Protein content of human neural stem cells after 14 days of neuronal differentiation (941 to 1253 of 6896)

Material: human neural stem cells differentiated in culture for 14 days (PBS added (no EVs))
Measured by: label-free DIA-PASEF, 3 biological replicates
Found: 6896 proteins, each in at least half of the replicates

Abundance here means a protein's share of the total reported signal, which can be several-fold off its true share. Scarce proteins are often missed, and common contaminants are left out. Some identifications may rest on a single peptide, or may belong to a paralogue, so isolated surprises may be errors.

rank	symbol	description	amount (%)
941	TRA2B	Transformer-2 protein homolog beta	0.018
942	RPL35A	Large ribosomal subunit protein eL33	0.018
943	BCAP31	B-cell receptor-associated protein 31	0.018
944	TMEM167A	Protein kish-A	0.018
945	RAB6B	Ras-related protein Rab-6B	0.018
946	ECHS1	Enoyl-CoA hydratase, mitochondrial	0.018
947	VPS29	Vacuolar protein sorting-associated protein 29	0.018
948	DNAJA2	DnaJ homolog subfamily A member 2	0.018
949	TCOF1	Treacle protein	0.018
950	EIF4E	Eukaryotic translation initiation factor 4E	0.018
951	MYO1B	Unconventional myosin-Ib	0.018
952	SRRT	Serrate RNA effector molecule homolog	0.018
953	PLEC	Plectin	0.018
954	CDC5L	Cell division cycle 5-like protein	0.018
955	LMAN1	Protein ERGIC-53	0.018
956	CEP170	Centrosomal protein of 170 kDa	0.018
957	UBXN1	UBX domain-containing protein 1	0.018
958	GART	Trifunctional purine biosynthetic protein adenosine-3	0.018
959	FKBP10	Peptidyl-prolyl cis-trans isomerase FKBP10	0.018
960	DNAJC8	DnaJ homolog subfamily C member 8	0.018
961	BAG6	Large proline-rich protein BAG6	0.018
962	PPME1	Protein phosphatase methylesterase 1	0.018
963	ETFA	Electron transfer flavoprotein subunit alpha, mitochondrial	0.018
964	GPX4	Phospholipid hydroperoxide glutathione peroxidase GPX4	0.018
965	PPP1CA	Serine/threonine-protein phosphatase PP1-alpha catalytic subunit	0.018
966	TSN	Translin	0.018
967	EEF1E1	Eukaryotic translation elongation factor 1 epsilon-1	0.018
968	CAPNS1	Calpain small subunit 1	0.018
969	BCLAF1	Bcl-2-associated transcription factor 1	0.018
970	RPL14	Large ribosomal subunit protein eL14	0.018
971	LNPK	Endoplasmic reticulum junction formation protein lunapark	0.018
972	CADM4	Cell adhesion molecule 4	0.018
973	GSPT1	Eukaryotic peptide chain release factor GTP-binding subunit ERF3A	0.018
974	SYT1	Synaptotagmin-1	0.018
975	CTTN	Src substrate cortactin	0.018
976	CYRIB	CYFIP-related Rac1 interactor B	0.018
977	LRRC40	Leucine-rich repeat-containing protein 40	0.018
978	ALDH9A1	4-trimethylaminobutyraldehyde dehydrogenase	0.018
979	SEC31A	Protein transport protein Sec31A	0.018
980	ATAD1	Outer mitochondrial transmembrane helix translocase	0.017
981	TBC1D24	TBC1 domain family member 24	0.017
982	VRK1	Serine/threonine-protein kinase VRK1	0.017
983	SEPTIN5	Septin-5	0.017
984	SKP1	S-phase kinase-associated protein 1	0.017
985	EMD	Emerin	0.017
986	ATP6V0A1	V-type proton ATPase 116 kDa subunit a 1	0.017
987	EXOC5	Exocyst complex component 5	0.017
988	GARS1	Glycine--tRNA ligase	0.017
989	NDUFB3	NADH dehydrogenase [ubiquinone] 1 beta subcomplex subunit 3	0.017
990	RPL3	Large ribosomal subunit protein uL3	0.017
991	ITGB1	Integrin beta-1	0.017
992	SH3PXD2B	SH3 and PX domain-containing protein 2B	0.017
993	MCM5	DNA replication licensing factor MCM5	0.017
994	RPS27	Small ribosomal subunit protein eS27	0.017
995	RO60	RNA-binding protein RO60	0.017
996	PCMT1	Protein-L-isoaspartate(D-aspartate) O-methyltransferase	0.017
997	NPC2	NPC intracellular cholesterol transporter 2	0.017
998	RPL36	Large ribosomal subunit protein eL36	0.017
999	GSK3B	Glycogen synthase kinase-3 beta	0.017
1000	TCEA1	Transcription elongation factor A protein 1	0.017
1001	RPS29	Small ribosomal subunit protein uS14	0.017
1002	SEC23A	Protein transport protein Sec23A	0.017
1003	MEST	Mesoderm-specific transcript homolog protein	0.017
1004	CTNND1	Catenin delta-1	0.017
1005	HCFC1	Host cell factor 1	0.017
1006	ATP5MF	ATP synthase F(0) complex subunit f, mitochondrial	0.017
1007	SH3BGRL3	SH3 domain-binding glutamic acid-rich-like protein 3	0.017
1008	SLC25A11	Mitochondrial 2-oxoglutarate/malate carrier protein	0.017
1009	CIAPIN1	Anamorsin	0.017
1010	PDLIM1	PDZ and LIM domain protein 1	0.017
1011	CLIC4	Chloride intracellular channel protein 4	0.017
1012	GORASP2	Golgi reassembly-stacking protein 2	0.017
1013	UBE2K	Ubiquitin-conjugating enzyme E2 K	0.017
1014	GPS1	COP9 signalosome complex subunit 1	0.017
1015	SEPTIN9	Septin-9	0.017
1016	CTBP2	C-terminal-binding protein 2	0.017
1017	NDUFV1	NADH dehydrogenase [ubiquinone] flavoprotein 1, mitochondrial	0.017
1018	CTNNA2	Catenin alpha-2	0.017
1019	DPP3	Dipeptidyl peptidase 3	0.017
1020	IMPA1	Inositol monophosphatase 1	0.017
1021	AGO1	Protein argonaute-1	0.017
1022	HGS	Hepatocyte growth factor-regulated tyrosine kinase substrate	0.017
1023	SUPT16H	FACT complex subunit SPT16	0.017
1024	CMAS	N-acylneuraminate cytidylyltransferase	0.017
1025	SLC25A6	ADP/ATP translocase 3	0.017
1026	DACH1	Dachshund homolog 1	0.017
1027	ECH1	Delta(3,5)-Delta(2,4)-dienoyl-CoA isomerase, mitochondrial	0.017
1028	NXN	Nucleoredoxin	0.017
1029	CLTB	Clathrin light chain B	0.017
1030	NUDT3	Diphosphoinositol polyphosphate phosphohydrolase 1	0.017
1031	SPCS2	Signal peptidase complex subunit 2	0.017
1032	HSD17B12	Very-long-chain 3-oxoacyl-CoA reductase	0.017
1033	ALDH6A1	Methylmalonate-semialdehyde/malonate-semialdehyde dehydrogenase [acylating], mitochondrial	0.016
1034	DCXR	L-xylulose reductase	0.016
1035	PPP1R7	Protein phosphatase 1 regulatory subunit 7	0.016
1036	RABL6	Rab-like protein 6	0.016
1037	IWS1	Protein IWS1 homolog	0.016
1038	CPD	Carboxypeptidase D	0.016
1039	FAF2	FAS-associated factor 2	0.016
1040	LMNA	Prelamin-A/C	0.016
1041	DLGAP4	Disks large-associated protein 4	0.016
1042	TLE3	Transducin-like enhancer protein 3	0.016
1043	TFAM	Transcription factor A, mitochondrial	0.016
1044	SARM1	NAD(+) hydrolase SARM1	0.016
1045	CNBP	CCHC-type zinc finger nucleic acid binding protein	0.016
1046	CSDE1	Cold shock domain-containing protein E1	0.016
1047	DAZAP1	DAZ-associated protein 1	0.016
1048	VARS1	Valine--tRNA ligase	0.016
1049	HIP1	Huntingtin-interacting protein 1	0.016
1050	UBE2E1	Ubiquitin-conjugating enzyme E2 E1	0.016
1051	ERH	Enhancer of rudimentary homolog	0.016
1052	ADD2	Beta-adducin	0.016
1053	APOO	MICOS complex subunit MIC26	0.016
1054	LDHA	L-lactate dehydrogenase A chain	0.016
1055	LSAMP	Limbic system-associated membrane protein	0.016
1056	LZTFL1	Leucine zipper transcription factor-like protein 1	0.016
1057	AHCYL1	S-adenosylhomocysteine hydrolase-like protein 1	0.016
1058	FUBP3	Far upstream element-binding protein 3	0.016
1059	CBX5	Chromobox protein homolog 5	0.016
1060	TOMM70	Mitochondrial import receptor subunit TOM70	0.016
1061	TPP2	Tripeptidyl-peptidase 2	0.016
1062	SNRPA	U1 small nuclear ribonucleoprotein A	0.016
1063	CPNE1	Copine-1	0.016
1064	NIPSNAP2	Protein NipSnap homolog 2	0.016
1065	UCHL5	Ubiquitin carboxyl-terminal hydrolase isozyme L5	0.016
1066	AARS1	Alanine--tRNA ligase, cytoplasmic	0.016
1067	CNN2	Calponin-2	0.016
1068	TXNDC5	Thioredoxin domain-containing protein 5	0.016
1069	MCM3	DNA replication licensing factor MCM3	0.016
1070	ATP1B3	Sodium/potassium-transporting ATPase subunit beta-3	0.016
1071	SMC1A	Structural maintenance of chromosomes protein 1A	0.016
1072	PITPNB	Phosphatidylinositol transfer protein beta isoform	0.016
1073	PAK1	Serine/threonine-protein kinase PAK 1	0.016
1074	TIMM13	Mitochondrial import inner membrane translocase subunit Tim13	0.016
1075	PDCD6IP	Programmed cell death 6-interacting protein	0.016
1076	KIF2A	Kinesin-like protein KIF2A	0.016
1077	ARCN1	Coatomer subunit delta	0.016
1078	PODXL	Podocalyxin	0.016
1079	GSS	Glutathione synthetase	0.016
1080	PCP4	Calmodulin regulator protein PCP4	0.016
1081	USP11	Ubiquitin carboxyl-terminal hydrolase 11	0.016
1082	CADM1	Cell adhesion molecule 1	0.016
1083	PLBD2	Putative phospholipase B-like 2	0.016
1084	AIFM1	Apoptosis-inducing factor 1, mitochondrial	0.016
1085	CARHSP1	Calcium-regulated heat-stable protein 1	0.016
1086	SBDS	Ribosome maturation protein SBDS	0.016
1087	RPA1	Replication protein A 70 kDa DNA-binding subunit	0.016
1088	POLDIP3	Polymerase delta-interacting protein 3	0.016
1089	CAMK2D	Calcium/calmodulin-dependent protein kinase type II subunit delta	0.016
1090	ME2	NAD-dependent malic enzyme, mitochondrial	0.016
1091	PSMF1	Proteasome inhibitor PI31 subunit	0.016
1092	SAFB2	Scaffold attachment factor B2	0.016
1093	SNX1	Sorting nexin-1	0.016
1094	CD47	Leukocyte surface antigen CD47	0.016
1095	COPE	Coatomer subunit epsilon	0.016
1096	EIF2S3	Eukaryotic translation initiation factor 2 subunit 3	0.016
1097	HUWE1	E3 ubiquitin-protein ligase HUWE1	0.016
1098	ERLIN2	Erlin-2	0.016
1099	TMEM43	Transmembrane protein 43	0.016
1100	TM7SF2	Delta(14)-sterol reductase TM7SF2	0.016
1101	SH3GL1	Endophilin-A2	0.016
1102	PRCP	Lysosomal Pro-X carboxypeptidase	0.015
1103	KDM1A	Lysine-specific histone demethylase 1A	0.015
1104	PCBD1	Pterin-4-alpha-carbinolamine dehydratase	0.015
1105	ATXN10	Ataxin-10	0.015
1106	GLDC	Glycine dehydrogenase (decarboxylating), mitochondrial	0.015
1107	MSH6	DNA mismatch repair protein Msh6	0.015
1108	CASP6	Caspase-6	0.015
1109	OAT	Ornithine aminotransferase, mitochondrial	0.015
1110	SMC3	Structural maintenance of chromosomes protein 3	0.015
1111	DDX23	Probable ATP-dependent RNA helicase DDX23	0.015
1112	PTMA	Prothymosin alpha	0.015
1113	ENSA	Alpha-endosulfine	0.015
1114	ETF1	Eukaryotic peptide chain release factor subunit 1	0.015
1115	VCL	Vinculin	0.015
1116	SEC61A1	Protein transport protein Sec61 subunit alpha isoform 1	0.015
1117	LMAN2L	VIP36-like protein	0.015
1118	DBNL	Drebrin-like protein	0.015
1119	MOGS	Mannosyl-oligosaccharide glucosidase	0.015
1120	BRD3	Bromodomain-containing protein 3	0.015
1121	USO1	General vesicular transport factor p115	0.015
1122	SLC25A22	Mitochondrial glutamate carrier 1	0.015
1123	RPA2	Replication protein A 32 kDa subunit	0.015
1124	FHL1	Four and a half LIM domains protein 1	0.015
1125	SNRNP40	U5 small nuclear ribonucleoprotein 40 kDa protein	0.015
1126	CELF2	CUGBP Elav-like family member 2	0.015
1127	RHOT2	Mitochondrial Rho GTPase 2	0.015
1128	RHOB	Rho-related GTP-binding protein RhoB	0.015
1129	ANXA6	Annexin A6	0.015
1130	ACACA	Acetyl-CoA carboxylase 1	0.015
1131	OXCT1	Succinyl-CoA:3-ketoacid coenzyme A transferase 1, mitochondrial	0.015
1132	AGK	Acylglycerol kinase, mitochondrial	0.015
1133	RHOT1	Mitochondrial Rho GTPase 1	0.015
1134	PAPSS1	Bifunctional 3'-phosphoadenosine 5'-phosphosulfate synthase 1	0.015
1135	PRPF6	Pre-mRNA-processing factor 6	0.015
1136	GNAI1	Guanine nucleotide-binding protein G(i) subunit alpha-1	0.015
1137	NAA15	N-alpha-acetyltransferase 15, NatA auxiliary subunit	0.015
1138	PTPN1	Tyrosine-protein phosphatase non-receptor type 1	0.015
1139	ATAD3A	ATPase family AAA domain-containing protein 3A	0.015
1140	OGT	UDP-N-acetylglucosamine--peptide N-acetylglucosaminyltransferase 110 kDa subunit	0.015
1141	DTYMK	Thymidylate kinase	0.015
1142	RBM10	RNA-binding protein 10	0.015
1143	WDR77	Methylosome protein WDR77	0.015
1144	AP2A2	AP-2 complex subunit alpha-2	0.015
1145	PHYHIPL	Phytanoyl-CoA hydroxylase-interacting protein-like	0.015
1146	MVD	Diphosphomevalonate decarboxylase	0.015
1147	CCAR1	Cell division cycle and apoptosis regulator protein 1	0.015
1148	SEC61B	Protein transport protein Sec61 subunit beta	0.015
1149	RPRD1B	Regulation of nuclear pre-mRNA domain-containing protein 1B	0.015
1150	NTM	Neurotrimin	0.015
1151	RAB1A	Ras-related protein Rab-1A	0.015
1152	HNRNPF	Heterogeneous nuclear ribonucleoprotein F	0.014
1153	HAT1	Histone acetyltransferase type B catalytic subunit	0.014
1154	SON	Protein SON	0.014
1155	SPCS3	Signal peptidase complex subunit 3	0.014
1156	NDUFA10	NADH dehydrogenase [ubiquinone] 1 alpha subcomplex subunit 10, mitochondrial	0.014
1157	CSRP2	Cysteine and glycine-rich protein 2	0.014
1158	NCBP2	Nuclear cap-binding protein subunit 2	0.014
1159	DCTN4	Dynactin subunit 4	0.014
1160	EIF3J	Eukaryotic translation initiation factor 3 subunit J	0.014
1161	ABCF1	ATP-binding cassette sub-family F member 1	0.014
1162	GRHPR	Glyoxylate reductase/hydroxypyruvate reductase	0.014
1163	CAPZA2	F-actin-capping protein subunit alpha-2	0.014
1164	NRCAM	Neuronal cell adhesion molecule	0.014
1165	CLDN7	Claudin-7	0.014
1166	PPP2R5D	Serine/threonine-protein phosphatase 2A 56 kDa regulatory subunit delta isoform	0.014
1167	TICAM2	TIR domain-containing adapter molecule 2	0.014
1168	LSM14A	Protein LSM14 homolog A	0.014
1169	RBM12	RNA-binding protein 12	0.014
1170	RPS23	Small ribosomal subunit protein uS12	0.014
1171	BAZ1B	Tyrosine-protein kinase BAZ1B	0.014
1172	COX7C	Cytochrome c oxidase subunit 7C, mitochondrial	0.014
1173	AP2A1	AP-2 complex subunit alpha-1	0.014
1174	BSCL2	Seipin	0.014
1175	TM9SF3	Transmembrane 9 superfamily member 3	0.014
1176	SH3BGRL	Adapter SH3BGRL	0.014
1177	AKR1C3	Aldo-keto reductase family 1 member C3	0.014
1178	DDX46	Probable ATP-dependent RNA helicase DDX46	0.014
1179	EML4	Echinoderm microtubule-associated protein-like 4	0.014
1180	PCNP	PEST proteolytic signal-containing nuclear protein	0.014
1181	MCM6	DNA replication licensing factor MCM6	0.014
1182	KTN1	Kinectin	0.014
1183	NUP214	Nuclear pore complex protein Nup214	0.014
1184	ALDH18A1	Delta-1-pyrroline-5-carboxylate synthase	0.014
1185	RANGAP1	Ran GTPase-activating protein 1	0.014
1186	OXSR1	Serine/threonine-protein kinase OSR1	0.014
1187	NUCB2	Nucleobindin-2	0.014
1188	CORO1B	Coronin-1B	0.014
1189	MCM7	DNA replication licensing factor MCM7	0.014
1190	CARS1	Cysteine--tRNA ligase, cytoplasmic	0.014
1191	PGM2L1	Glucose 1,6-bisphosphate synthase	0.014
1192	GNPDA1	Glucosamine-6-phosphate deaminase 1	0.014
1193	VSNL1	Visinin-like protein 1	0.014
1194	TSPAN6	Tetraspanin-6	0.014
1195	AMPH	Amphiphysin	0.014
1196	BROX	BRO1 domain-containing protein BROX	0.014
1197	DCPS	m7GpppX diphosphatase	0.014
1198	USP7	Ubiquitin carboxyl-terminal hydrolase 7	0.014
1199	CDK1	Cyclin-dependent kinase 1	0.014
1200	GGH	Gamma-glutamyl hydrolase	0.014
1201	COX6B1	Cytochrome c oxidase subunit 6B1	0.014
1202	PPP2CA	Serine/threonine-protein phosphatase 2A catalytic subunit alpha isoform	0.014
1203	LLGL1	Lethal(2) giant larvae protein homolog 1	0.014
1204	HNRNPLL	Heterogeneous nuclear ribonucleoprotein L-like	0.014
1205	CISD2	CDGSH iron-sulfur domain-containing protein 2	0.014
1206	ATL1	Atlastin-1	0.014
1207	KPNA6	Importin subunit alpha-7	0.014
1208	MMUT	Methylmalonyl-CoA mutase, mitochondrial	0.014
1209	CREB1	Cyclic AMP-responsive element-binding protein 1	0.014
1210	EIF3D	Eukaryotic translation initiation factor 3 subunit D	0.014
1211	CPNE3	Copine-3	0.014
1212	RPL32	Large ribosomal subunit protein eL32	0.014
1213	QARS1	Glutamine--tRNA ligase	0.014
1214	CDIPT	CDP-diacylglycerol--inositol 3-phosphatidyltransferase	0.014
1215	RAB31	Ras-related protein Rab-31	0.014
1216	DDX42	ATP-dependent RNA helicase DDX42	0.014
1217	SPCS1	Signal peptidase complex subunit 1	0.014
1218	FAHD1	Oxaloacetate tautomerase FAHD1, mitochondrial	0.014
1219	PRKACB	cAMP-dependent protein kinase catalytic subunit beta	0.014
1220	PRPS1	Ribose-phosphate pyrophosphokinase 1	0.014
1221	BOLA2	BolA-like protein 2	0.014
1222	PREB	Guanine nucleotide-exchange factor SEC12	0.014
1223	TUSC3	Dolichyl-diphosphooligosaccharide--protein glycosyltransferase subunit TUSC3	0.014
1224	EIF4A2	Eukaryotic initiation factor 4A-II	0.014
1225	TXNDC12	Thioredoxin domain-containing protein 12	0.014
1226	PCCB	Propionyl-CoA carboxylase beta chain, mitochondrial	0.014
1227	SV2A	Synaptic vesicle glycoprotein 2A	0.014
1228	RBM25	RNA-binding protein 25	0.014
1229	APRT	Adenine phosphoribosyltransferase	0.014
1230	SAMM50	Sorting and assembly machinery component 50 homolog	0.014
1231	ALDH5A1	Succinate-semialdehyde dehydrogenase, mitochondrial	0.014
1232	RAC3	Ras-related C3 botulinum toxin substrate 3	0.014
1233	CHCHD3	MICOS complex subunit MIC19	0.014
1234	GATD3	Glutamine amidotransferase-like class 1 domain-containing protein 3, mitochondrial	0.014
1235	ANK2	Ankyrin-2	0.014
1236	SART3	Spliceosome associated factor 3, U4/U6 recycling protein	0.014
1237	TRIM2	Tripartite motif-containing protein 2	0.014
1238	AFDN	Afadin	0.013
1239	CSNK2B	Casein kinase II subunit beta	0.013
1240	LARP1	La-related protein 1	0.013
1241	DRAP1	Dr1-associated corepressor	0.013
1242	PSME2	Proteasome activator complex subunit 2	0.013
1243	NRAS	GTPase NRas	0.013
1244	EIF3E	Eukaryotic translation initiation factor 3 subunit E	0.013
1245	TMEM109	Voltage-gated monoatomic cation channel TMEM109	0.013
1246	UFM1	Ubiquitin-fold modifier 1	0.013
1247	DNAJC11	DnaJ homolog subfamily C member 11	0.013
1248	ACTN1	Alpha-actinin-1	0.013
1249	LIN7A	Protein lin-7 homolog A	0.013
1250	SRSF11	Serine/arginine-rich splicing factor 11	0.013
1251	EPB41L1	Band 4.1-like protein 1	0.013
1252	PHF5A	PHD finger-like domain-containing protein 5A	0.013
1253	PSMD12	26S proteasome non-ATPase regulatory subunit 12	0.013